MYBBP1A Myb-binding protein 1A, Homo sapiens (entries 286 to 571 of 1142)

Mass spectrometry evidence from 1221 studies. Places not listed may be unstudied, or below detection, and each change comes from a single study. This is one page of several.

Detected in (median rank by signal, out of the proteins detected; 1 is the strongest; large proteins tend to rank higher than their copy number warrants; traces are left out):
- Mast97 cells — #1100 of 8700 (1 study)
- HD-MB03 cells — #770 of 4300 (2 studies, 730 to 810)
- P12-ICHIKAWA cells — #680 of 3300 (1 study)
- NCI-H292 cells — #530 of 2000 (1 study)
- glioma stem cells — #980 of 7000 (3 studies, 890 to 1400)
- GAMG cells — #980 of 7000 (2 studies, 860 to 1100)
- DKFZ-BT40 cells — #880 of 5600 (1 study)
- CD34+ hematopoietic stem/progenitor cells — #990 of 7000 (1 study)
- triple-negative breast cancer cells — #560 of 2300 (1 study)
- PEO1 cells — #940 of 6300 (1 study)
- UPMM2 cells — #650 of 3000 (1 study)
- NCI-H660 cells — #1200 of 9500 (1 study)
- PNT1A cells — #870 of 5300 (1 study)
- SeAx cells — #700 of 3500 (1 study)
- iPSC-derived cardioids — #810 of 4600 (1 study)
- SK-N-SH cells — #690 of 3300 (1 study)
- SW1710 cells — #610 of 2500 (1 study)
- B-ALL cells — #520 of 1800 (1 study)
- hTERT RPE-1 cells — #1100 of 7800 (2 studies, 280 to 1900)
- C3A cells — #710 of 3400 (1 study)
- organotypic epidermis — #1000 of 6700 (1 study)
- SK-MEL-2 cells — #980 of 6600 (1 study)
- Hs 578T cells — #910 of 5600 (2 studies, 350 to 1500)
- NCH82 cells — #620 of 2600 (1 study)
- NT2-D1 cells — #850 of 4800 (1 study)
- prostate tumor xenograft — #470 of 1500 (1 study)
- A2780 cells — #1000 of 7300 (3 studies, 870 to 1800)
- SK-N-SH cells (Homo sapiens with Severe acute respiratory syndrome coronavirus 2) — #830 of 4600 (1 study)
- VL-17A cells — #960 of 6100 (1 study)
- colon organoids — #910 of 5400 (2 studies, 460 to 1400)
- CuFi-5 cells — #750 of 3700 (1 study)
- WPMY-1 cells — #680 of 3100 (1 study)
- MOLM-13 cells — #870 of 4800 (4 studies, 360 to 2100)
- CD34+ bone marrow cells — #800 of 4100 (1 study)
- synovial membrane — #1000 of 7000 (1 study)
- U2OS cells — #870 of 4800 (20 studies, middle half 420 to 1200)
- iPSC-derived cardiomyocyte differentiation culture — #830 of 4400 (1 study)
- Calu-3 cells — #1100 of 7400 (2 studies, 360 to 1800)
- Calu-3 cells (Homo sapiens with Severe acute respiratory syndrome coronavirus 2) — #1100 of 7400 (4 studies, 380 to 1900)
- SK-N-SH cells (Homo sapiens with Japanese encephalitis virus) — #720 of 3200 (1 study)
- pericytes — #1000 of 6500 (1 study)
- SKOV3-IP1 cells — #1000 of 6300 (1 study)
- SiHa cells (Homo sapiens with Human papillomavirus type 16) — #800 of 3900 (1 study)
- DLD-1 cells — #790 of 3800 (9 studies, middle half 740 to 880)
- H226 cells — #720 of 3100 (1 study)
- SK-N-SH cells (Homo sapiens with West Nile virus) — #730 of 3200 (1 study)
- HUVEC — #1000 of 6300 (6 studies, 400 to 1500)
- MAST109 cells — #1200 of 8700 (1 study)
- neural progenitor cells — #1100 of 7300 (3 studies, 1100 to 2100)
- BxPC-3 cells — #760 of 3300 (3 studies, 750 to 1200)
- MRC-5 cells — #900 of 4700 (2 studies, 610 to 1200)
- NCI-H838 cells — #740 of 3100 (1 study)
- H441 cells — #1200 of 7600 (3 studies, 880 to 1900)
- MM.1S cells — #1000 of 5600 (8 studies, middle half 640 to 1400)
- EBC-1 cells — #1100 of 7100 (1 study)
- low-grade serous ovarian carcinoma cell lines — #980 of 5500 (1 study)
- MFM223 and MDA-MB-231 cells — #1100 of 6900 (1 study)
- ERα-CALUX cells — #920 of 4700 (1 study)
- EA.hy926 cells — #1200 of 7900 (2 studies, 920 to 1500)
- LN-229 cells — #720 of 2900 (1 study)
- RPMI-8226 cells — #1100 of 6200 (2 studies, 700 to 1400)
- midbrain organoids — #1100 of 6300 (1 study)
- OV81.2 cells — #1200 of 7200 (1 study)
- BT-20 cells — #1100 of 6000 (2 studies, 260 to 1900)
- lentoid bodies — #1300 of 8700 (1 study)
- CD8+ T cell clones — #740 of 2800 (1 study)
- CCRF-CEM cells — #830 of 3600 (1 study)
- naive T cells — #1000 of 5400 (1 study)
- tumor — #1100 of 6200 (1 study)
- SW48 cells — #810 of 3400 (1 study)
- HPDE cells — #700 of 2500 (1 study)
- SK-MEL-239 cells — #960 of 4700 (1 study)
- HEK293T cells (Homo sapiens with Human immunodeficiency virus 1) — #390 of 800 (1 study)
- HEK293A cells — #920 of 4400 (1 study)
- OKF6/TERT1 cells — #900 of 4100 (1 study)
- enteroids — #1100 of 6300 (1 study)
- BJ fibroblasts — #700 of 2500 (1 study)
- MD55A3 cells — #1200 of 7700 (1 study)
- foreskin fibroblasts — #1000 of 5100 (2 studies, 700 to 1300)
- Huh7 xenograft tumor (Homo sapiens with Mus musculus) — #950 of 4400 (1 study)
- EGI-1 cells — #1100 of 5800 (1 study)
- lymphoma cell lines — #1400 of 9100 (1 study)
- SCaBER cells — #1100 of 5400 (1 study)
- LS174T cells — #1000 of 4700 (2 studies, 960 to 1000)
- RPE1 cells — #810 of 3000 (5 studies, 130 to 1700)
- LS1034 cells — #1300 of 7900 (1 study)
- Jurkat cells — #1100 of 5900 (18 studies, middle half 560 to 1200)
- bone marrow plasma cells — #1000 of 4900 (2 studies, 880 to 1200)
- UPMM3 cells — #840 of 3200 (1 study)
- neural stem cells — #1400 of 8400 (2 studies, 960 to 1800)
- MCF-7 cells — #1000 of 4600 (32 studies, middle half 680 to 1300)
- patient-derived tumoroids — #1200 of 6600 (1 study)
- SK-N-BE(2) cells — #1200 of 6600 (2 studies, 390 to 2000)
- trophectoderm stem cells — #830 of 3000 (1 study)
- NUGC cells — #720 of 2200 (1 study)
- brain endothelial cells — #1400 of 8500 (1 study)
- SCC-25 cells — #860 of 3300 (1 study)
- OPM-2 cells — #1400 of 8100 (1 study)
- ECRF24 cells — #870 of 3300 (1 study)
- intrahepatic cholangiocarcinoma cell lines — #780 of 2700 (1 study)
- HBLAK cells — #750 of 2400 (1 study)
- trophoblast stem cells — #1100 of 5200 (2 studies, 940 to 1300)
- metastatic pancreatic ductal adenocarcinoma tumor — #1300 of 7000 (1 study)
- iPSC-derived cardiomyocytes — #1200 of 6100 (6 studies, 520 to 2900)
- HK-2 cells (Homo sapiens with Severe acute respiratory syndrome coronavirus 2) — #1000 of 4300 (1 study)
- HaCaT cells — #780 of 2500 (9 studies, middle half 420 to 1000)
- LPS141 cells — #1300 of 6600 (1 study)
- ovarian carcinoma — #1000 of 4400 (1 study)
- diffuse intrinsic pontine glioma cells — #800 of 2600 (1 study)
- SUIT-2 cells — #750 of 2300 (2 studies, 610 to 890)
- NBL-S cells — #980 of 3900 (1 study)
- colon cancer cells — #1200 of 6100 (1 study)
- H1975 cells — #860 of 3000 (1 study)
- lung endothelial cells — #1500 of 8500 (1 study)
- pericytes (Homo sapiens with Human immunodeficiency virus 1 with Severe acute respiratory syndrome coronavirus 2) — #1300 of 6500 (1 study)
- BEAS-2B cells — #1000 of 4400 (2 studies, 640 to 1500)
- MNT-1 cells — #1200 of 5800 (2 studies, 760 to 1600)
- embryo — #550 of 1200 (1 study)
- HEK293T cells (Homo sapiens with Human immunodeficiency virus 2) — #460 of 820 (1 study)
- BT-474 cells — #1200 of 5800 (4 studies, 280 to 2000)
- Ramos cells — #1100 of 4500 (5 studies, 610 to 1400)
- OMM2.5 cells — #930 of 3400 (1 study)
- cancer-associated fibroblasts — #1300 of 6700 (2 studies, 460 to 2200)
- Ewing sarcoma cells — #1400 of 7300 (1 study)
- hCMEC/D3 cells — #1200 of 5500 (2 studies, 1100 to 1300)
- DU145 cells — #1300 of 6200 (2 studies, 750 to 1800)
- activated CD4+ T cells — #950 of 3400 (1 study)
- kidney endothelial cells — #1500 of 8500 (1 study)
- ES-2 cells — #1100 of 4800 (1 study)
- epidermal keratinocytes — #960 of 3400 (2 studies, 520 to 1400)
- lung microvascular endothelial cells — #1100 of 4600 (1 study)
- HPAF-II cells — #1000 of 3800 (2 studies, 650 to 1400)
- C-33 A cells — #610 of 1400 (1 study)
- ARPE-19 cells — #1300 of 6600 (2 studies, 700 to 2000)
- pericytes (Homo sapiens with Severe acute respiratory syndrome coronavirus 2) — #1300 of 6500 (1 study)
- peripheral blood leukocytes — #1100 of 4100 (1 study)
- mesenchymal stem cells — #1200 of 4800 (4 studies, 310 to 1600)
- IMR-32 cells — #940 of 3200 (1 study)
- HFF-1 cells — #1200 of 5400 (3 studies, 900 to 1400)
- Capan-2 cells — #1200 of 4900 (1 study)
- H292 cells — #700 of 1700 (1 study)
- glioblastoma cells — #1400 of 6400 (5 studies, 430 to 3100)
- differentiated neural progenitor cells — #1300 of 5900 (1 study)
- H460 cells — #1200 of 4800 (2 studies, 910 to 1500)
- HPAC cells — #1100 of 4300 (2 studies, 730 to 1500)
- podocytes — #890 of 2700 (2 studies, 780 to 1000)
- HPB-ALL cells — #990 of 3200 (1 study)
- RCC4 cells — #1400 of 6300 (1 study)
- myotubes — #1100 of 3700 (2 studies, 730 to 1400)
- glioblastoma stem cells — #940 of 2900 (2 studies, 740 to 1200)
- placenta barrier model — #1500 of 7000 (1 study)
- induced neurons — #1400 of 6700 (4 studies, 1200 to 2000)
- HGEK-16 gingival keratinocytes — #970 of 3100 (1 study)
- MOLT-16 cells — #1000 of 3400 (1 study)
- BT12 cells — #850 of 2400 (1 study)
- THP-1 cells — #1200 of 4400 (20 studies, middle half 910 to 1500)
- breast cell lines — #850 of 2300 (1 study)
- stem cell-derived islets — #1200 of 4700 (1 study)
- MKL-1 cells (Homo sapiens with Merkel cell polyomavirus) — #1100 of 3900 (1 study)
- dermal lymphatic endothelial cells — #1200 of 4600 (1 study)
- iPSC-derived podocytes — #1000 of 3400 (1 study)
- HFE cells — #730 of 1700 (1 study)
- PEER cells — #1000 of 3400 (1 study)
- medulloblastoma tumor — #1600 of 8300 (1 study)
- Caco-2 cells — #1300 of 5200 (5 studies, 680 to 2500)
- luminal progenitor cells — #1400 of 5800 (1 study)
- head and neck squamous cell carcinoma tumor — #1700 of 9200 (1 study)
- WaGa cells (Homo sapiens with Merkel cell polyomavirus) — #1200 of 4200 (1 study)
- OE33 cells — #1200 of 4600 (2 studies, 480 to 2000)
- OVSAHO cells — #1300 of 5000 (1 study)
- BE(2)-C cells — #1400 of 5400 (2 studies, 1100 to 1600)
- vertebra bone marrow — #1400 of 5400 (1 study)
- 1411H cells — #840 of 2100 (1 study)
- ABC-1 cells — #1100 of 3300 (1 study)
- NB4 cells — #1400 of 6000 (1 study)
- pancreatic neuroendocrine neoplasm — #1600 of 7000 (1 study)
- JHOC-5 cells — #1600 of 6900 (2 studies, 840 to 2300)
- induced regulatory T cells — #1100 of 3500 (1 study)
- Caki-2 cells — #1100 of 3300 (1 study)
- KARPAS-45 cells — #1100 of 3400 (1 study)
- iPSC-derived astrocytes (Homo sapiens with JC polyomavirus) — #1600 of 7600 (1 study)
- intestinal epithelial cell monolayers — #1400 of 5500 (1 study)
- RT-112 cells — #960 of 2600 (2 studies, 460 to 1500)
- astrocytes — #1300 of 4800 (2 studies, 670 to 2000)
- granulosa cells — #1300 of 4600 (3 studies, 730 to 1500)
- aortic endothelial cells — #1500 of 6100 (2 studies)
- keratinocytes — #1200 of 4100 (6 studies, 840 to 2200)
- AMO-1 cells — #1200 of 3900 (2 studies, 1000 to 1400)
- T47D cells — #1200 of 4200 (8 studies, middle half 1000 to 1700)
- kidney organoids — #1300 of 4200 (1 study)
- SaOS-2 cells — #1400 of 5400 (2 studies, 1100 to 1700)
- meibomian gland carcinoma cells — #1200 of 3800 (1 study)
- NLF cells — #1200 of 3600 (1 study)
- ACHN cells — #1100 of 3400 (1 study)
- HSB-2 cells — #1100 of 3300 (1 study)
- induced hepatocytes — #1500 of 5900 (1 study)
- HGEK-16 gingival keratinocytes (Homo sapiens with Aggregatibacter aphrophilus with Aggregatibacter actinomycetemcomitans) — #1100 of 3300 (1 study)
- memory T cells — #1500 of 5500 (1 study)
- AML cells — #1500 of 5800 (4 studies, 180 to 1900)
- medulloblastoma — #1700 of 7700 (2 studies, 1600 to 1900)
- ovarian tumor — #1700 of 7300 (3 studies, 1200 to 2400)
- SCC61 cells — #1100 of 3300 (1 study)
- pleura — #1500 of 5500 (1 study)
- cardiac endothelial cells — #1900 of 8400 (1 study)
- HK-2 cells — #1400 of 4600 (2 studies, 1100 to 1700)
- iPSC-derived neurons — #1700 of 6800 (6 studies, 670 to 3200)
- limbal epithelial stem cells — #1300 of 4100 (1 study)
- umbilical vein endothelial cells — #1500 of 5400 (5 studies, 1100 to 2400)
- Tig120 fibroblasts — #1200 of 3500 (1 study)
- liver endothelial cells — #1900 of 8400 (1 study)
- pancreatic tumor — #1900 of 8200 (2 studies, 1500 to 2300)
- Caki-1 cells — #1100 of 2800 (2 studies)
- craniopharyngioma — #1300 of 3600 (1 study)
- synovial fibroblasts — #1600 of 6000 (1 study)
- THP-1 cells (Homo sapiens with Mycobacterium marinum) — #1200 of 3100 (1 study)
- PeTa cells — #1300 of 3700 (1 study)
- melanoma — #1800 of 7400 (2 studies, 1000 to 2600)
- CD3+ T cells — #1200 of 3100 (1 study)
- iPSC-derived astrocytes — #1700 of 6800 (4 studies, 820 to 2500)
- epidermis — #1100 of 2600 (1 study)
- IGROV1 cells — #1500 of 5200 (1 study)
- HGEK-16 gingival keratinocytes (Homo sapiens with Aggregatibacter aphrophilus) — #1200 of 3300 (1 study)
- SUP-T1 cells — #1100 of 2700 (2 studies, 610 to 1600)
- blood outgrowth endothelial cells — #1900 of 8300 (1 study)
- mobilized peripheral blood CD34+ cells — #1900 of 8300 (1 study)
- T cells — #1400 of 4200 (6 studies, 420 to 1900)
- bronchial epithelial cells — #1300 of 3700 (3 studies, 820 to 1600)
- iPSC-derived retinal pigment epithelium — #1900 of 7600 (1 study)
- esophagus — #1700 of 5800 (3 studies, 1300 to 1700)
- endothelial colony forming cells — #2000 of 8300 (1 study)
- C1R cells — #1000 of 2200 (1 study)
- internal thoracic artery endothelial cells — #1200 of 3000 (1 study)
- AGS cells — #1600 of 5300 (3 studies, 970 to 1700)
- peripheral blood mononuclear cells — #1700 of 6100 (4 studies, 1600 to 2700)
- adipocytes — #1200 of 3000 (1 study)
- conventional CD4+ T cells — #1200 of 3000 (1 study)
- gingival epithelial cells — #760 of 1100 (1 study)
- temporal lobe — #1400 of 3800 (1 study)
- UMRC-2 cells — #1100 of 2400 (1 study)
- retinal pigment epithelium — #1900 of 7100 (1 study)
- MUTZ-3 cells — #1500 of 4200 (1 study)
- iPSC-derived midbrain progenitor cells — #1900 of 6700 (1 study)
- H1944 cells — #1200 of 2700 (1 study)
- Merkel cell carcinoma xenograft tumor (Homo sapiens with Mus musculus) — #2400 of 11000 (1 study)
- liver spheroids — #1800 of 5900 (1 study)
- HGEK-16 gingival keratinocytes (Homo sapiens with Aggregatibacter actinomycetemcomitans) — #1300 of 3300 (1 study)
- HFF cells infected with parasites (Toxoplasma gondii with Homo sapiens) — #1500 of 4000 (1 study)
- CD8+ T cells — #1200 of 2800 (2 studies, 1100 to 1300)
- prostate cancer organoids — #2000 of 7100 (1 study)
- coronary artery endothelial cells — #1300 of 3100 (3 studies, 1200 to 1500)
- intracellular in epithelial cells (Pseudomonas aeruginosa with Homo sapiens) — #1500 of 4200 (1 study)
- WI-38 cells — #1200 of 2500 (1 study)
- bronchial epithelial cells (Homo sapiens with Severe acute respiratory syndrome-related coronavirus) — #1700 of 5400 (1 study)
- RPTEC/TERT1 cells — #1400 of 3300 (2 studies, 1300 to 1500)
- NCI-H1650 cells — #1400 of 3300 (1 study)
- cerebral organoids — #1900 of 6100 (7 studies, 1100 to 3500)
- regulatory T cells — #1300 of 3100 (1 study)
- colorectal tumor — #1500 of 4000 (5 studies, 1000 to 2600)
- articular chondrocytes — #2000 of 7200 (1 study)
- leukemic stem/progenitor cells — #2100 of 7800 (1 study)
- H1688 cells — #1100 of 2200 (1 study)
- colon — #1600 of 4400 (3 studies, 1600 to 2200)
- colorectal adenoma — #1800 of 5200 (2 studies, 1600 to 1900)
- skeletal muscle myotubes — #1400 of 3400 (2 studies, 960 to 1900)
- MCF7-TR cells — #870 of 1300 (1 study)
- AsPC-1 cells — #1600 of 4000 (3 studies, 880 to 1700)
- breast — #2000 of 6600 (2 studies, 940 to 3100)
- KGN cells — #1600 of 4100 (3 studies, 1500 to 2200)
- HEL cells — #1800 of 5500 (1 study)
- CD4+CCR6+ T cells — #1800 of 5000 (1 study)
- hepatocytes — #1600 of 4300 (6 studies, 1100 to 2100)
- SK-N-BE(2)-C cells — #1700 of 4700 (1 study)
- bronchial epithelial cells (Homo sapiens with Severe acute respiratory syndrome coronavirus 2) — #1800 of 5400 (1 study)
- K029A cells — #2000 of 6600 (1 study)
- CD8+ CAR-T cells — #2000 of 6400 (1 study)
- breast tumor — #1700 of 4600 (5 studies, 1300 to 2800)
- skin fibroblasts — #1600 of 4300 (8 studies, middle half 1200 to 1700)
- HepaRG cells — #1200 of 2200 (1 study)
- adipose-derived stem cells — #1400 of 3100 (1 study)
- THP-1 macrophages — #1800 of 4800 (8 studies, middle half 1000 to 2000)
- Hs 766T cells — #1200 of 2400 (2 studies, 950 to 1500)
- skin organoid epidermis — #2200 of 7100 (1 study)
- nasal mucosa — #1600 of 4000 (1 study)
- brain microvascular endothelial cells — #1800 of 4900 (5 studies, 1500 to 2300)
- brown adipocytes — #1400 of 3100 (1 study)
- tonsil — #1800 of 5000 (1 study)